**Homo sapiens MOB1A (MOB kinase activator 1A)**

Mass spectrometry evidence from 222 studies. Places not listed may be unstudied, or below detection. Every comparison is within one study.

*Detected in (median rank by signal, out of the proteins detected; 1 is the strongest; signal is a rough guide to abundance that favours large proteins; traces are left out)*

• SW480 cells [#700 of 7200 (4 studies, 430 to 2200)]
• monocyte-derived mature dendritic cells [#550 of 3900 (1 study)]
• mature monocyte-derived dendritic cells [#540 of 3800 (1 study)]
• OV81.2 cells [#750 of 7200 (1 study)]
• gastric tumor tissue immune cells [#360 of 1600 (1 study)]
• monocyte-derived mature dendritic cells (Homo sapiens with Human alphaherpesvirus 1) [#640 of 3900 (1 study)]
• mature monocyte-derived dendritic cells (Homo sapiens with human herpesvirus 1) [#630 of 3800 (1 study)]
• BT-20 cells [#650 of 4000 (1 study)]
• hepatic progenitor cells [#620 of 3400 (1 study)]
• iPSC-derived microglia [#800 of 5000 (2 studies, 600 to 1000)]
• monocyte-derived mature dendritic cells (Homo sapiens with Human alphaherpesvirus 2) [#720 of 3900 (1 study)]
• hepatocyte-like cells [#680 of 3300 (1 study)]
• SEM cells [#1100 of 8100 (1 study)]
• skin organoid epidermis [#1100 of 7100 (1 study)]
• teratoma [#760 of 3400 (1 study)]
• platelets [#580 of 1800 (2 studies, 540 to 630)]
• MOLT-4 cells [#1100 of 6100 (1 study)]
• Jurkat cells [#1100 of 5600 (9 studies, middle half 980 to 1400)]
• SKM-1 cells [#1100 of 6000 (1 study)]
• SKOV3-IP1 cells [#1200 of 6300 (1 study)]
• SIG-M5 cells [#1200 of 5800 (1 study)]
• mature monocyte-derived dendritic cells (Homo sapiens with human herpesvirus 2) [#950 of 3800 (1 study)]
• colon organoids [#1300 of 7500 (1 study)]
• NB4 cells [#1200 of 6000 (1 study)]
• SD-1 cells [#1200 of 5700 (1 study)]
• monocyte-derived macrophages [#1200 of 5700 (5 studies, 830 to 3700)]
• PANC-1 cells [#1300 of 6600 (3 studies, 1300 to 1600)]
• LS1034 cells [#1400 of 7900 (1 study)]
• A549 cells (Homo sapiens with Influenza A virus) [#1300 of 6800 (2 studies, 1300 to 1400)]
• jejunal enteroids [#1300 of 6700 (1 study)]
• CCRF-CEM cells [#1000 of 3600 (1 study)]
• MOLT-16 cells [#980 of 3400 (1 study)]
• SNU-423 cells [#1400 of 6600 (1 study)]
• EOL-1 cells [#1300 of 5900 (1 study)]
• SCC61 cells [#1000 of 3300 (1 study)]
• KARPAS-45 cells [#1000 of 3400 (1 study)]
• SET-2 cells [#1400 of 5900 (1 study)]
• JeKo-1 cells [#1300 of 5500 (1 study)]
• SUP-T1 cells [#1000 of 3100 (1 study)]
• PLB-985 cells [#1400 of 5900 (1 study)]
• LOUCY cells [#1100 of 3600 (1 study)]
• A549 cells [#1600 of 7200 (9 studies, middle half 1200 to 1800)]
• P12-ICHIKAWA cells [#1100 of 3300 (1 study)]
• U2OS cells [#1600 of 7600 (5 studies, 920 to 4300)]
• Kasumi-1 cells [#1200 of 4500 (2 studies, 760 to 1700)]
• KG-1 cells [#1400 of 6000 (1 study)]
• jejunal enterocytes [#1500 of 6200 (1 study)]
• HSB-2 cells [#1100 of 3300 (1 study)]
• jejunal mucosa [#1500 of 6400 (1 study)]
• HEL92.1.7 cells [#1500 of 5800 (1 study)]
• leukocytes [#570 of 880 (1 study)]
• lentoid bodies [#1800 of 8700 (1 study)]
• ALL-SIL cells [#1100 of 3300 (1 study)]
• BeWo b30 cells [#1200 of 4000 (1 study)]
• H441 cells [#1700 of 7600 (1 study)]
• iPSC-derived myoblasts [#1500 of 5700 (1 study)]
• peripheral blood leukocytes [#1300 of 4100 (1 study)]
• SeAx cells [#1200 of 3500 (1 study)]
• RS4;11 cells [#1500 of 5800 (1 study)]
• ACHN cells [#1200 of 3400 (1 study)]
• bronchial epithelial cells [#1500 of 5500 (1 study)]
• gastric tumor stroma [#800 of 1500 (1 study)]
• glioma stem cells [#1200 of 3600 (1 study)]
• HFE145 cells [#1000 of 2400 (1 study)]
• OCI-AML2 cells [#1400 of 4400 (2 studies, 1100 to 1600)]
• PEER cells [#1200 of 3400 (1 study)]
• MV4-11 cells [#1600 of 6000 (3 studies, 1600 to 3600)]
• ECRF24 cells [#1200 of 3300 (1 study)]
• UT-7 cells [#1600 of 5900 (1 study)]
• HUVEC-CS cells [#1600 of 5900 (1 study)]
• Merkel cell carcinoma xenograft tumor (Homo sapiens with Mus musculus) [#2200 of 11000 (1 study)]
• MFM223 and MDA-MB-231 cells [#1800 of 6900 (1 study)]
• GAMG cells [#1800 of 7000 (2 studies, 1600 to 2000)]
• Burkitt lymphoma tumor [#1500 of 4900 (1 study)]
• SQ20B cells [#1200 of 3200 (1 study)]
• bone marrow mesenchymal stromal cells [#1600 of 5800 (1 study)]
• OKF6/TERT1 cells [#1400 of 4100 (1 study)]
• intestinal organoid monolayers (Homo sapiens with microbial community) [#1700 of 6300 (1 study)]
• skin tumor [#1700 of 6500 (1 study)]
• SW480 and SW620 cells [#1300 of 3700 (1 study)]
• intestinal organoid monolayers [#1700 of 6300 (1 study)]
• MCF7 cells [#1700 of 6400 (9 studies, middle half 1500 to 1900)]
• trophectoderm stem cells [#1200 of 3000 (1 study)]
• mesenchymal stem cells [#1900 of 7500 (1 study)]
• H1299 cells [#1700 of 5700 (2 studies, 1500 to 1800)]
• bronchial epithelial cells (Homo sapiens with Severe acute respiratory syndrome coronavirus 2) [#1600 of 5400 (1 study)]
• KG-1a cells [#1700 of 6000 (1 study)]
• ML-2 cells [#1700 of 5800 (1 study)]
• iPSC-derived retinal pigment epithelium [#1900 of 7600 (1 study)]
• CD8+ T cells [#980 of 2000 (2 studies, 860 to 1100)]
• gastric tumor tissue [#860 of 1500 (1 study)]
• OCI-AML3 cells [#1500 of 4500 (2 studies)]
• HPB-ALL cells [#1300 of 3200 (1 study)]
• bronchial epithelial cells (Homo sapiens with Severe acute respiratory syndrome-related coronavirus) [#1700 of 5400 (1 study)]
• HCC1937 cells [#1400 of 4100 (1 study)]
• COR-L24 cells [#2100 of 8500 (1 study)]
• MDA-MB-415 cells [#1400 of 4000 (1 study)]
• Mono-Mac-6 cells [#1800 of 6000 (1 study)]
• JSQ-3 cells [#1300 of 3300 (1 study)]
• ME-1 cells [#1700 of 5800 (1 study)]
• myotubes [#1100 of 2100 (1 study)]
• ovarian tumor [#2000 of 7300 (3 studies, 1600 to 2400)]
• Caki-2 cells [#1300 of 3300 (1 study)]
• HEK293T cells [#1700 of 5500 (13 studies, middle half 1200 to 2100)]
• spleen [#1300 of 3200 (1 study)]
• MO3.13 cells [#1300 of 3100 (1 study)]
• HCT116 cells [#1800 of 5700 (13 studies, middle half 1500 to 1800)]
• U-87 MG cells [#2000 of 7400 (1 study)]
• colon goblet cells [#1900 of 6800 (1 study)]
• PL-21 cells [#1800 of 5700 (1 study)]
• AML blasts [#1700 of 5000 (1 study)]
• Huh7 xenograft tumor (Homo sapiens with Mus musculus) [#1600 of 4400 (1 study)]
• Caki-1 cells [#1300 of 2800 (2 studies, 1100 to 1400)]
• MM6 cells [#1900 of 5900 (1 study)]
• synovial fibroblasts [#1900 of 6000 (1 study)]
• OCI-AML5 cells [#1900 of 5900 (1 study)]
• THP-1 cells (Homo sapiens with Semliki Forest virus) [#1800 of 4900 (1 study)]
• Huh7 cells [#2100 of 7200 (3 studies, 1500 to 3600)]
• CD34+ hematopoietic stem/progenitor cells [#2100 of 7000 (1 study)]
• pancreatic tumor stroma [#1100 of 1900 (1 study)]
• 786-O cells [#1200 of 2200 (1 study)]
• ABC-1 cells [#1500 of 3300 (1 study)]
• Hep3B2.1-7 cells [#2100 of 6600 (1 study)]
• HT-1080 cells [#2200 of 6900 (2 studies, 1500 to 2900)]
• pancreatic tumor [#1300 of 2500 (1 study)]
• Expi293F cells [#1500 of 3400 (1 study)]
• HPAC cells [#1300 of 2400 (1 study)]
• myoblasts [#1400 of 2700 (2 studies, 1100 to 1700)]
• U251 cells [#2000 of 5400 (1 study)]
• myoblasts (Homo sapiens with Zika virus) [#1500 of 3300 (1 study)]
• LNCaP AI cells [#2200 of 6700 (1 study)]
• T-REx-293 cells [#2300 of 7100 (2 studies, 1400 to 3100)]
• ACH-3P cells [#1400 of 2600 (1 study)]
• A375 cells [#2000 of 5500 (5 studies, 1700 to 3100)]
• HL-60 cells [#2100 of 5700 (1 study)]
• pancreatic tumor epithelium [#1500 of 3200 (1 study)]
• urinary bladder [#1900 of 4600 (1 study)]
• stem cell-derived cardiomyocyte aggregates [#1700 of 4000 (1 study)]
• MKN45 cells [#1400 of 2400 (1 study)]
• DLD-1 cells [#1900 of 4600 (5 studies, 840 to 2700)]
• mammary epithelial and breast cancer cell lines [#1800 of 4300 (1 study)]
• RKO cells [#2300 of 6600 (4 studies, 1600 to 3000)]
• A-498 cells [#2000 of 5300 (2 studies, 1400 to 2700)]
• AsPC-1 cells [#1400 of 2500 (1 study)]
• Huh-7 Lunet cells [#1500 of 2700 (1 study)]
• NUGC-4 cells [#1400 of 2300 (1 study)]
• Ewing sarcoma cells [#2400 of 7300 (1 study)]
• esophagus [#2200 of 6000 (1 study)]
• diffuse intrinsic pontine glioma cells [#1500 of 2600 (1 study)]
• SW620 cells [#1700 of 3500 (3 studies, 1100 to 2500)]
• patient-derived glioblastoma cells [#1800 of 4100 (1 study)]
• U937 cells [#2000 of 4900 (3 studies, 1600 to 2500)]
• Ramos cells [#2000 of 4500 (3 studies, 1100 to 2000)]
• breast [#1500 of 2600 (1 study)]
• PL45 cells [#1500 of 2500 (1 study)]
• acute myeloid leukemia cells [#1900 of 4300 (1 study)]
• meibomian gland carcinoma cells [#1800 of 3800 (1 study)]
• LS174T cells [#1700 of 3500 (1 study)]
• HPDE cells [#1500 of 2500 (1 study)]
• Capan-2 cells [#1500 of 2400 (1 study)]
• iPS cells [#2000 of 4300 (3 studies, 1900 to 3800)]
• OV231 cells [#2600 of 7200 (1 study)]
• TT cells [#2700 of 8100 (1 study)]
• CD34+ bone marrow cells [#2000 of 4100 (1 study)]
• transplanted colon organoids [#2100 of 4700 (1 study)]
• bronchoalveolar lavage fluid [#2100 of 4600 (1 study)]
• MOLM-13 cells [#2700 of 7600 (2 studies, 2000 to 3400)]
• RPTEC/TERT1 cells [#1600 of 2700 (1 study)]
• SK-MEL-28 cells [#1800 of 3100 (1 study)]
• HFF-1 cells (Homo sapiens with Human betaherpesvirus 5) [#2200 of 5100 (1 study)]
• tumor pericytes [#2400 of 5600 (1 study)]
• SUIT-2 cells [#1600 of 2500 (1 study)]
• kidney [#2600 of 6400 (1 study)]
• SW48 cells [#1900 of 3400 (1 study)]
• BxPC-3 cells [#1600 of 2400 (1 study)]
• OCI cells [#1800 of 2900 (1 study)]
• SH-SY5Y cells [#3000 of 7500 (6 studies, 1300 to 5400)]
• PeTa cells [#2100 of 3700 (1 study)]
• OCI-Ly1 cells [#3100 of 7900 (1 study)]
• meninges [#1900 of 3100 (1 study)]
• Caco-2 cells (Homo sapiens with Severe acute respiratory syndrome coronavirus 2) [#2600 of 5200 (1 study)]
• BE(2)-C cells [#3100 of 7400 (1 study)]
• PEO1 cells [#2800 of 6300 (1 study)]
• HepG2 cells [#3000 of 7000 (10 studies, middle half 2300 to 3800)]
• HaCaT cells [#3400 of 9000 (2 studies, 1900 to 4900)]
• colon [#2400 of 4400 (2 studies, 2100 to 2700)]
• RPE1 cells [#2000 of 3000 (1 study)]
• primary hepatocytes [#2700 of 5400 (2 studies, 2400 to 3000)]
• Huh1 cells [#2800 of 5900 (2 studies, 2200 to 3500)]
• brain [#2700 of 5100 (1 study)]
• OVCAR-3 cells [#3600 of 8700 (2 studies, 3000 to 4100)]
• RERF-LC-KJ cells [#2200 of 3300 (1 study)]
• cortical organoids [#2200 of 3400 (1 study)]
• Mast97 cells [#3600 of 8700 (1 study)]
• bladder cancer cell lines [#2700 of 4900 (1 study)]
• Tig120 fibroblasts [#2300 of 3500 (1 study)]
• SU.86.86 cells [#3500 of 7900 (1 study)]
• heart [#2600 of 4200 (1 study)]
• embryoid bodies [#4000 of 9500 (1 study)]
• SK-N-BE(2) cells (Homo sapiens with Human alphaherpesvirus 3) [#3100 of 5600 (1 study)]
• KYSE-270 cells [#3800 of 8300 (1 study)]
• liver [#3000 of 5300 (7 studies, 2000 to 3700)]
• RC-K8 cells [#3700 of 7800 (1 study)]
• MAST109 cells [#3900 of 8700 (1 study)]
• iPSC-derived cardiac cells [#3500 of 6800 (1 study)]
• HFF-1 cells [#3700 of 7200 (2 studies, 2200 to 5100)]
• HCCLM3 cells [#3300 of 5800 (1 study)]
• MD55A3 cells [#3800 of 7700 (1 study)]
• KCNR cells [#4100 of 8700 (1 study)]
• kidney cortex [#3500 of 6200 (1 study)]
• SK-N-BE(2) cells [#3300 of 5600 (1 study)]
• right atrium [#3400 of 5200 (1 study)]
• liver spheroids [#3800 of 5900 (1 study)]
• OECM-1 cells [#4600 of 6700 (1 study)]
• MCF10A cells [#5100 of 7400 (3 studies, 3300 to 5200)]

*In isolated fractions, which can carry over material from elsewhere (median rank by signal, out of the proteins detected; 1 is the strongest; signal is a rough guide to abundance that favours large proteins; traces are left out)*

• MDA-MB-231 cells, extracellular vesicles [#290 of 2100 (1 study)]
• MCF10A cells, extracellular vesicles [#320 of 2100 (1 study)]
• SU-DHL-5 cells, chromatin [#600 of 3400 (1 study)]
• trophectoderm stem cells, extracellular vesicles [#540 of 2300 (1 study)]
• naive pluripotent stem cells, chromatin [#850 of 5600 (1 study)]
• Jurkat cells, extracellular vesicles [#770 of 4600 (1 study)]
• HT-29 cells, extracellular vesicles [#570 of 2300 (1 study)]
• LAPC-4 cells, extracellular vesicles [#960 of 5600 (1 study)]
• COLO 205 cells, culture medium [#640 of 2200 (1 study)]
• SW480 cells, culture medium [#1100 of 5100 (1 study)]
• HEK293T cells, extracellular vesicles [#1200 of 4200 (1 study)]

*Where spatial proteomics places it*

• plasma membrane [MRC-5 cells, fibroblasts, HFFF2 cells]
• cytosol [HEK293 cells, SGBS preadipocytes]

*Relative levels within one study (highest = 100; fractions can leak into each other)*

• SKM-1 cells 100, SIG-M5 cells 92, SD-1 cells 91, NB4 cells 86, down to THP-1 cells 35
• COR-L24 cells 100, TT cells 69, SU.86.86 cells 41, KYSE-270 cells 32
• fractions of trophectoderm stem cells: extracellular vesicles 100, whole 26
• SNU-387 cells 100, SNU-182 cells 78, PH5CH hepatocytes 71, HLE cells 62, down to HepG2 cells 42
• SNU-387 cells 100, PH5CM-LTb1 cells 87, PH5CH-LTm cells 86, SNU-182 cells 79, down to HepG2 cells 43
• gastric tumor tissue immune cells 100, gastric tumor stroma 46, gastric tumor tissue 40

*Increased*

• FBL knockdown vs scrambled control, 96 h [cultured human cells]: 1.3× (n=3)
• HNF4A DNA-binding domain deletion vs wild type, at day 9 [hepatic progenitor cells (day 9 of differentiation) derived from human embryonic stem cells]: 1.7× (n=4)
• HNF4A DNA-binding domain deletion vs wild type, at day 16 [immature hepatocytes (day 16 of differentiation) derived from human embryonic stem cells]: 1.6× (n=4)
• 0.5 mM glyoxal (48 h) vs untreated [primary human umbilical vein endothelial cells (HUVEC)]: 3.1× (n=4)
• 1 mM glyoxal (48 h) vs untreated [primary human umbilical vein endothelial cells (HUVEC)]: 4× (n=4)

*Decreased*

• rosiglitazone vs solvent control [adipocytes differentiated in culture from stromal vascular fraction cells of human subcutaneous adipose tissue]: 1.7× (n=7)
• MRPS27 knockout vs wild type [human HEK293 cells]: 1.6× (n=4)
• HCMV infection (72 h) vs mock, in wild-type cells [human HFF-1 foreskin fibroblasts]: 1.6× (n=4)
• JC polyomavirus infection (day 21) vs mock infection [small extracellular vesicles from the supernatant of human iPSC-derived astrocytes]: 1.8× (n=4)
• JC polyomavirus infection (day 28) vs mock infection [small extracellular vesicles from the supernatant of human iPSC-derived astrocytes]: 1.6× (n=4)
• day 10 vs day 1 of differentiation, with IGF1 [primary human myotubes differentiated in culture from skeletal muscle myoblasts in serum-free medium]: 1.9× (n=4)
• differentiated vs undifferentiated, wild type [human SH-SY5Y neuroblastoma cells]: 1.6× (n=3)
• MZ1-resistant vs parental [human SUM159 breast cancer cells]: 1.7× (n=4)

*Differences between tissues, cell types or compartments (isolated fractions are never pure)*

• HepG2 cells vs PH5CH hepatocytes [Homo sapiens]: 1.7× lower (n=3)
• stroma vs tumor epithelium [Homo sapiens]: 1.5× higher (n=15)
• small extracellular vesicles vs cell lysate [human SW480 colorectal cancer cells]: 3.1× higher (n=3)
• large extracellular vesicles vs cell lysate [human SW480 colorectal cancer cells]: 2.3× higher (n=3)
• small extracellular vesicles vs cell lysate [human SW620 colorectal cancer cells]: 3.3× higher (n=3)
• large extracellular vesicles vs cell lysate [human SW620 colorectal cancer cells]: 2.6× higher (n=3)
• small membrane-bound remnants vs cell lysate [human SW620 colorectal cancer cells]: 1.9× higher (n=3)
• extruded nanovesicles vs whole cell lysate [Homo sapiens trophectoderm stem cells]: 4.1× lower (n=5)
• extracellular vesicles vs whole cell lysate [Homo sapiens trophectoderm stem cells]: 3.9× higher (n=6)

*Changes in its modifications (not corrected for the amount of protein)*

• K149 acetylation (Q9H8S9): HDAC3 knockout with catalytically inactive HDAC3 vs wild type [human HAP1 cells]: 1.7× lower (n=3)
• S2 phosphorylation (Q9H8S9): 10% serum (10 min) vs untreated [human BT-474 cells]: 2.1× lower (n=4)
• S2 phosphorylation (Q9H8S9): activation for 6 h vs unstimulated [human Jurkat T cells]: 1.8× lower (n=3)
• S2 phosphorylation (Q9H8S9): cisplatin for 24 h vs untreated, V5 control cells [human OVCAR5 ovarian cancer cells]: 2.8× lower (n=4)
• S2 phosphorylation (Q9H8S9): cisplatin for 24 h vs untreated, V5-CT45 cells [human OVCAR5 ovarian cancer cells]: 4.1× lower (n=4)
• S38 phosphorylation (Q9H8S9): cisplatin for 24 h vs untreated, V5-CT45 cells [human OVCAR5 ovarian cancer cells]: 2.3× lower (n=4)
• S9 phosphorylation (Q9H8S9): lapatinib (24 h) vs DMSO [human OE19 oesophageal adenocarcinoma cells]: 2.1× lower (n=3)
• T35 phosphorylation (Q9H8S9): CRP-XL (10 µg/ml, 5 min) vs resting [washed blood platelets from healthy adult volunteers]: 3.1× higher (n=5)
• T35 phosphorylation (Q9H8S9): cisplatin for 24 h vs untreated, V5 control cells [human OVCAR5 ovarian cancer cells]: 2.3× lower (n=4)
• T35 phosphorylation (Q9H8S9): cisplatin for 24 h vs untreated, V5-CT45 cells [human OVCAR5 ovarian cancer cells]: 3.5× lower (n=4)
• T35 phosphorylation (Q9H8S9): DYRK1A(WT)-SFB overexpression vs parental [human RPE-1 retinal pigment epithelial cells]: 1.5× higher (n=4)
• T35 phosphorylation (Q9H8S9): kinase-dead DYRK1A(K188R)-SFB vs wild-type DYRK1A-SFB overexpression [human RPE-1 retinal pigment epithelial cells]: 1.8× lower (n=4)
• Y26 phosphotyrosine (Q9H8S9): CRP-XL (10 µg/ml, 5 min) vs resting [washed blood platelets from healthy adult volunteers]: 2× higher (n=5)
• Y26 tyrosine phosphorylation (Q9H8S9): 3-IB-PP1 (120 min) vs DMSO [human TMD8 B-cell lymphoma cells expressing analog-sensitive CSK-T266G]: 2× lower (n=2)
• Y26 tyrosine phosphorylation (Q9H8S9): CSK inhibitor (15 min) vs DMSO [human TMD8 B-cell lymphoma cells]: 2.1× lower (n=3)
• Y26 tyrosine phosphorylation (Q9H8S9): CSK inhibitor (120 min) vs DMSO [human TMD8 B-cell lymphoma cells]: 6.4× lower (n=3)